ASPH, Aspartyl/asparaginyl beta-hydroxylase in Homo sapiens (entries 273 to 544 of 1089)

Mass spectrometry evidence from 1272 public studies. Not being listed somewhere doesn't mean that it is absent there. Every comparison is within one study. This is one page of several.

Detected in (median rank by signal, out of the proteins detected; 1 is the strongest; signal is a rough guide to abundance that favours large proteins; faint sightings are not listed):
  renal proximal tubular epithelial cells | #1100 of 7500 (1 study)
  right atrium | #890 of 5200 (2 studies, 710 to 1100)
  endothelial cells | #630 of 2700 (2 studies, 590 to 680)
  Capan-2 cells | #610 of 2400 (3 studies, 360 to 880)
  SNU-387 cells | #980 of 6300 (2 studies, 760 to 1200)
  intracellular in epithelial cells (Pseudomonas aeruginosa with Homo sapiens) | #800 of 4200 (1 study)
  MDA-MB-435 cells | #560 of 2000 (1 study)
  NCI-H929 cells | #1200 of 8500 (1 study)
  muscle-tendon tissue | #680 of 3000 (1 study)
  MCF10A cells | #840 of 4500 (10 studies, middle half 690 to 1100)
  amniotic fluid cells | #650 of 2700 (1 study)
  C-28/I2 cells | #780 of 3800 (1 study)
  urothelial cells (Homo sapiens with BK polyomavirus) | #1100 of 7500 (1 study)
  UPMM2 cells | #690 of 3000 (1 study)
  UPMM3 cells | #720 of 3200 (1 study)
  SCC-25 cells | #730 of 3300 (1 study)
  KGN cells | #820 of 4100 (3 studies, 610 to 900)
  NUGC cells | #610 of 2200 (1 study)
  AsPC-1 cells | #820 of 4000 (3 studies, 350 to 1000)
  iPSC-derived endothelial cells | #1100 of 6700 (1 study)
  DKFZ-BT40 cells | #980 of 5600 (1 study)
  786-O cells | #570 of 1900 (2 studies, 490 to 650)
  lung | #750 of 3200 (10 studies, middle half 540 to 1200)
  myoblasts (Homo sapiens with Zika virus) | #760 of 3300 (1 study)
  H4 neuroglioma cells | #780 of 3500 (1 study)
  bronchial epithelial cells (Homo sapiens with Severe acute respiratory syndrome coronavirus 2) | #970 of 5400 (1 study)
  aortic smooth muscle cells | #970 of 5300 (1 study)
  bone marrow mesenchymal stromal cells | #930 of 4800 (2 studies, 810 to 1100)
  monocyte-derived macrophages | #840 of 3900 (10 studies, middle half 730 to 1000)
  lymph node perfusate | #520 of 1500 (1 study)
  testicular peritubular cells | #680 of 2600 (2 studies, 620 to 740)
  C3A cells | #790 of 3400 (1 study)
  diffuse intrinsic pontine glioma cells | #780 of 3300 (1 study)
  KM12 cells | #1000 of 5500 (2 studies, 700 to 1300)
  iPSC-derived cardiomyocytes | #1000 of 6000 (7 studies, 830 to 2100)
  iPSC-derived macrophages | #910 of 4500 (4 studies, 380 to 1400)
  HCC1937 cells | #860 of 4100 (1 study)
  meninges | #760 of 3100 (1 study)
  tear fluid | #780 of 3200 (2 studies, 450 to 1100)
  prostate tumor xenograft | #530 of 1500 (1 study)
  SCaBER cells | #1000 of 5400 (1 study)
  IMR-90 cells | #1200 of 7500 (1 study)
  melanoma | #1200 of 7300 (3 studies, 1200 to 2400)
  blood platelets | #840 of 3700 (2 studies, 440 to 1200)
  primary hepatocytes | #970 of 4900 (3 studies, 950 to 1200)
  LM2 cells | #1200 of 7400 (1 study)
  glioblastoma cells | #980 of 5000 (6 studies, 290 to 2000)
  Caco-2 cells (Homo sapiens with Severe acute respiratory syndrome coronavirus 2) | #990 of 5100 (4 studies, 740 to 1700)
  SW480 cells | #1200 of 6900 (7 studies, 760 to 2500)
  RKO cells | #1000 of 5200 (9 studies, middle half 750 to 1600)
  bronchial epithelial cells (Homo sapiens with Severe acute respiratory syndrome-related coronavirus) | #1000 of 5400 (1 study)
  BJ fibroblasts | #690 of 2500 (1 study)
  GP2d cells | #1100 of 6200 (1 study)
  92-1 cells | #760 of 2900 (1 study)
  SKOV3-IP1 cells | #1100 of 6300 (1 study)
  SK-N-SH cells | #810 of 3300 (1 study)
  EGI-1 cells | #1100 of 5800 (1 study)
  colorectal adenoma | #1000 of 5200 (2 studies, 990 to 1000)
  LNCaP AI cells | #1200 of 6700 (1 study)
  neuroblastoma cells | #870 of 3800 (1 study)
  KURAMOCHI cells | #1000 of 5100 (1 study)
  esophagus | #960 of 4600 (4 studies, 600 to 1300)
  skin | #830 of 3400 (9 studies, middle half 680 to 1100)
  liver microtissues | #520 of 1300 (1 study)
  occipital artery | #920 of 4200 (1 study)
  gingival fibroblasts (Homo sapiens with Human alphaherpesvirus 1) | #1000 of 5200 (1 study)
  D283 Med cells | #1400 of 9600 (1 study)
  gastric tumor tissue | #560 of 1500 (1 study)
  293T cells (Homo sapiens with Severe acute respiratory syndrome coronavirus 2) | #1300 of 7600 (1 study)
  Caki-2 cells | #660 of 2100 (2 studies, 440 to 880)
  TT cells | #1300 of 8100 (1 study)
  pancreatic tumor stroma | #640 of 1900 (1 study)
  type 2 skeletal muscle fibers | #640 of 1900 (1 study)
  hepatocyte spheroids | #820 of 3200 (3 studies, 800 to 860)
  bone marrow mesenchymal progenitor cells | #860 of 3500 (1 study)
  osteosarcoma cells | #1200 of 7100 (1 study)
  Huh-7 Lunet cells | #760 of 2700 (1 study)
  SW620 cells | #1200 of 6700 (4 studies, 830 to 1600)
  neural stem cells | #1400 of 8400 (2 studies, 1300 to 1400)
  SK-N-SH cells (Homo sapiens with Japanese encephalitis virus) | #840 of 3200 (1 study)
  lung endothelial cells | #1400 of 8500 (1 study)
  NCH82 cells | #760 of 2600 (1 study)
  HT-29 cells | #1300 of 7100 (6 studies, 360 to 1400)
  prostate cancer organoids | #1300 of 7100 (1 study)
  glioma stem cells | #1300 of 7000 (3 studies, 1200 to 1300)
  HUVEC | #1200 of 6000 (7 studies, 760 to 1900)
  WM-266-4 cells | #750 of 2500 (1 study)
  Caki-1 cells | #710 of 2200 (3 studies, 610 to 1500)
  cultured cancer cells | #1400 of 8300 (1 study)
  dermal microvascular endothelial cells | #1200 of 6700 (2 studies, 500 to 2000)
  U2OS cells | #1100 of 4800 (20 studies, middle half 830 to 1400)
  KYSE-270 cells | #1400 of 8300 (1 study)
  aqueous humor | #600 of 1500 (2 studies, 360 to 830)
  adrenal medulla | #760 of 2400 (1 study)
  hepatocyte-like cells | #880 of 3300 (1 study)
  pelvis bone marrow | #1100 of 5500 (1 study)
  trigeminal ganglion | #740 of 2300 (1 study)
  myoblasts | #800 of 2700 (2 studies, 780 to 820)
  hepatocytes | #920 of 3500 (7 studies, 710 to 1400)
  amnion | #710 of 2100 (1 study)
  MCF7 and T47D cells | #1300 of 7400 (1 study)
  dental pulp | #460 of 870 (1 study)
  MDA-MB-231 cells | #1000 of 4300 (38 studies, middle half 700 to 1300)
  Panc-1 cells | #1200 of 5900 (7 studies, 250 to 1500)
  AML blasts | #1200 of 5800 (2 studies, 760 to 1600)
  iPSC-derived neural cells | #1400 of 8300 (1 study)
  fibroblastic foci | #820 of 2700 (1 study)
  ovarian tumor | #1400 of 7300 (3 studies, 990 to 1500)
  stem cell-derived islets | #1100 of 4700 (1 study)
  neural retina | #450 of 810 (1 study)
  SK-N-SH cells (Homo sapiens with West Nile virus) | #900 of 3200 (1 study)
  type 1 skeletal muscle fibers | #690 of 1900 (1 study)
  H1299 cells | #1400 of 7300 (3 studies, 910 to 1800)
  pancreatic islets | #1100 of 4700 (3 studies, 51 to 2300)
  RERF-LC-KJ cells | #910 of 3300 (1 study)
  liver | #1100 of 4700 (20 studies, middle half 950 to 1200)
  LN-18 cells | #760 of 2300 (1 study)
  telencephalic organoids | #1200 of 5900 (1 study)
  MCF7-TR cells | #900 of 3100 (1 study)
  Flp-In T-REx 293 cells | #1500 of 8300 (1 study)
  NCI-H838 cells | #910 of 3100 (1 study)
  HMC3 cells | #1500 of 8100 (2 studies, 770 to 2200)
  neural progenitor cells | #1400 of 7300 (3 studies, 1100 to 1500)
  luminal progenitor cells | #1200 of 5800 (1 study)
  microglia | #1400 of 7200 (1 study)
  honeycomb cyst airway | #980 of 3500 (1 study)
  HFE cells | #670 of 1700 (1 study)
  epiretinal membrane | #560 of 1200 (1 study)
  ovary | #990 of 3600 (2 studies, 930 to 1100)
  kidney endothelial cells | #1500 of 8500 (1 study)
  LGG275 astrocytoma cells | #1200 of 5300 (1 study)
  H1688 cells | #780 of 2200 (1 study)
  oral squamous cell carcinoma tissue | #690 of 1700 (1 study)
  brain endothelial cells | #1500 of 8500 (1 study)
  tumor-associated macrophages | #1100 of 4700 (2 studies, 380 to 1900)
  oral squamous cell carcinoma | #1100 of 4600 (1 study)
  OVCAR-3 cells | #1400 of 7300 (3 studies, 1100 to 2500)
  HCA2 fibroblasts | #750 of 2000 (1 study)
  acute myeloid leukemia cells | #1100 of 4300 (1 study)
  thyroid | #750 of 1900 (3 studies, 340 to 1100)
  NCI-H1975 cells | #1300 of 5500 (2 studies, 940 to 1600)
  TEX cells | #1400 of 6800 (1 study)
  thyroid gland | #1100 of 4100 (2 studies, 890 to 1300)
  MUTZ-3 cells | #1100 of 4200 (1 study)
  peripheral blood AML blasts | #1300 of 5500 (1 study)
  skull bone marrow | #1100 of 4300 (1 study)
  cardiac endothelial cells | #1600 of 8400 (1 study)
  LNCaP cells | #1200 of 5000 (8 studies, middle half 890 to 1600)
  peripheral blood leukemia cells | #1300 of 5600 (3 studies, 1300 to 1700)
  RD cells | #1500 of 7700 (2 studies, 1100 to 1900)
  skeletal muscle | #860 of 2400 (13 studies, middle half 620 to 1100)
  RH36 cells | #1100 of 4300 (1 study)
  GAMG cells | #1500 of 7000 (2 studies, 1100 to 1900)
  lung microvascular endothelial cells | #1200 of 4600 (1 study)
  pluripotent stem cells | #1400 of 5600 (1 study)
  MDA-MB-468 cells | #1400 of 6200 (4 studies, 770 to 1900)
  UPMD2 cells | #1000 of 3200 (1 study)
  Ewing sarcoma cells | #1500 of 7300 (1 study)
  left atrium | #1300 of 5300 (1 study)
  22Rv1 cells | #1400 of 5600 (6 studies, 540 to 2200)
  myotubes | #920 of 2500 (3 studies, 630 to 960)
  MCF-7 cells | #1500 of 6400 (17 studies, middle half 1200 to 2600)
  meningioma | #850 of 2100 (1 study)
  brain microvascular endothelial cells | #1300 of 4900 (5 studies, 1200 to 1400)
  BxPC-3 cells | #1100 of 3300 (3 studies)
  pancreatic duct-like organoids | #1300 of 5200 (2 studies, 840 to 1800)
  lens | #580 of 980 (1 study)
  olfactory mucosa | #1100 of 3300 (1 study)
  colorectal tumor | #1200 of 4000 (5 studies, 890 to 1800)
  infrarenal aorta | #900 of 2300 (1 study)
  outer annulus fibrosus | #720 of 1500 (1 study)
  kidney tubulointerstitium | #1500 of 6800 (1 study)
  leukemic stem/progenitor cells | #1700 of 7800 (1 study)
  iPSC-derived podocytes | #1100 of 3400 (1 study)
  HepaRG cells | #880 of 2200 (3 studies, 830 to 1100)
  iPSC-derived microglia | #1300 of 4800 (4 studies, 960 to 2300)
  metastatic tumor | #860 of 2100 (1 study)
  nucleus pulposus | #540 of 830 (1 study)
  SK-MEL-28 cells | #1600 of 7000 (2 studies, 1200 to 2000)
  cerebrospinal fluid | #650 of 1200 (5 studies, 350 to 720)
  ES-2 cells | #1300 of 4800 (1 study)
  MKN cells | #900 of 2200 (1 study)
  KG-1a cells | #1500 of 6000 (1 study)
  NP/inner annulus fibrosus | #600 of 990 (1 study)
  tear fluid and conjunctival cells | #630 of 1100 (1 study)
  A375 cells | #1500 of 5900 (14 studies, middle half 1200 to 1800)
  prefrontal cortex | #1800 of 8500 (1 study)
  VCaP cells | #1500 of 6300 (2 studies, 1300 to 1800)
  THP-1 cells (Homo sapiens with Mycobacterium marinum) | #1100 of 3100 (1 study)
  H1975 cells | #1100 of 3000 (1 study)
  Caco-2 cells | #1400 of 4900 (6 studies, 820 to 1700)
  SCC61 cells | #1100 of 3300 (1 study)
  cardiac organoids | #1400 of 5200 (2 studies, 1100 to 1700)
  BT-474 cells | #1500 of 5800 (4 studies, 960 to 2800)
  HBEC3-KT cells | #1300 of 4600 (1 study)
  iPSC-derived astrocytes (Homo sapiens with JC polyomavirus) | #1700 of 7600 (1 study)
  double-positive cells | #1500 of 5800 (1 study)
  kidney cortex | #1300 of 4600 (2 studies, 1300 to 1400)
  HaCaT cells | #1700 of 7100 (4 studies, 1300 to 2000)
  glioblastoma tumor | #1100 of 3100 (1 study)
  DLD-1 cells | #1200 of 3800 (9 studies, middle half 930 to 1400)
  pancreatic neuroendocrine neoplasm | #1700 of 7000 (1 study)
  A1847 cells | #1300 of 4400 (1 study)
  epithelium overlying fibroblastic foci | #1000 of 2500 (1 study)
  induced neurons | #1800 of 7600 (3 studies, 1700 to 2900)
  myocardium | #1600 of 6000 (1 study)
  umbilical vein endothelial cells | #1300 of 4100 (6 studies, 980 to 2100)
  astrocytes | #1300 of 4000 (3 studies, 240 to 1300)
  colon organoids | #1200 of 3300 (3 studies, 790 to 1200)
  RD cells (Homo sapiens with Enterovirus A71) | #1000 of 2600 (1 study)
  MDA-MB-231-LM2 cells | #1500 of 5600 (1 study)
  coronary artery endothelial cells | #1300 of 3900 (4 studies, 550 to 2100)
  HD-MB03 cells | #1400 of 4300 (2 studies, 1300 to 1400)
  Hs68 cells | #700 of 1200 (1 study)
  peripheral blood leukocytes | #1300 of 4100 (1 study)
  exocrine pancreas parenchyma | #1600 of 5900 (1 study)
  testis | #1300 of 3900 (2 studies, 1200 to 1400)
  HPAC cells | #1000 of 2400 (3 studies, 400 to 1200)
  epidermis | #1100 of 2600 (1 study)
  patient-derived glioblastoma cells | #1300 of 4100 (1 study)
  choroid plexus organoids | #1700 of 6300 (1 study)
  KMS-34 cells | #1400 of 4700 (1 study)
  A375R cells | #1600 of 5600 (1 study)
  embryoid bodies | #1800 of 7200 (1 study)
  vertebra bone marrow | #1500 of 5400 (1 study)
  RPTEC/TERT1 cells | #1200 of 3300 (2 studies, 830 to 1600)
  KBM-7 cells | #1800 of 7500 (1 study)
  skull | #1400 of 4200 (2 studies, 740 to 2000)
  Hs 766T cells | #1100 of 2700 (1 study)
  hepatic progenitor cells | #1200 of 3400 (1 study)
  OMM2.5 cells | #1200 of 3400 (1 study)
  mural thrombus | #890 of 1700 (1 study)
  left atrial appendage | #1000 of 2200 (1 study)
  anus | #1100 of 2600 (1 study)
  placental villi (Homo sapiens with Zika virus) | #1200 of 3200 (1 study)
  293T cells | #1600 of 5400 (2 studies, 1200 to 1900)
  inner annulus fibrosus | #670 of 970 (1 study)
  HCT-15 cells | #1700 of 5900 (2 studies, 800 to 2500)
  SiHa cells (Homo sapiens with Human papillomavirus type 16) | #1400 of 3900 (1 study)
  cerebral organoids | #1700 of 6100 (7 studies, 890 to 3100)
  prostate | #1500 of 4700 (2 studies, 1400 to 1500)
  A431 cells | #1900 of 7900 (3 studies, 1300 to 2200)
  epidermal keratinocytes | #1300 of 3400 (2 studies, 920 to 1600)
  SW480 and SW620 cells | #1300 of 3700 (1 study)
  colon | #1400 of 4400 (7 studies, 1200 to 2100)
  air-liquid interface bronchial epithelial cultures (Homo sapiens with Rhinovirus C) | #950 of 1900 (1 study)
  SEM cells | #2000 of 8100 (1 study)
  medulloblastoma | #1900 of 7700 (2 studies, 1900 to 2000)
  intestine | #1000 of 2200 (1 study)
  medulloblastoma tumor | #2000 of 8300 (1 study)
  femoral artery | #1300 of 3600 (1 study)
  spleen | #1300 of 3200 (1 study)
  limbal epithelial stem cells | #1400 of 4100 (1 study)
  HMEC-1 cells | #1300 of 3300 (1 study)
  THP-1 cells | #1600 of 4800 (11 studies, middle half 1100 to 2700)
  pancreatic stellate cells | #1500 of 4200 (1 study)
  LS1034 cells | #2000 of 7900 (1 study)
  JHOC-5 cells | #1900 of 6900 (2 studies, 1000 to 2700)
  AML cells | #1700 of 5800 (4 studies, 1100 to 3500)
  neurons | #1700 of 5800 (1 study)
  mobilized peripheral blood CD34+ cells | #2100 of 8300 (1 study)
  organotypic epidermis | #1900 of 6700 (1 study)
  JSQ-3 cells | #1300 of 3300 (1 study)
  heart left ventricle | #1700 of 5500 (3 studies, 1000 to 2600)
  embryonic stem cells | #1900 of 7100 (6 studies, 1100 to 3500)
  cortical organoids | #1600 of 4900 (4 studies, 850 to 3200)
  HaCaT cells (Homo sapiens with Human alphaherpesvirus 1) | #1800 of 5800 (1 study)
  THP-1 macrophages | #1600 of 4800 (8 studies, middle half 900 to 1900)
  OMM2.3 cells | #1300 of 3300 (1 study)
  kidney | #1500 of 3900 (5 studies, 1200 to 2200)
  CD34+ hematopoietic stem/progenitor cells | #1900 of 7000 (1 study)
  PL45 cells | #1200 of 2500 (1 study)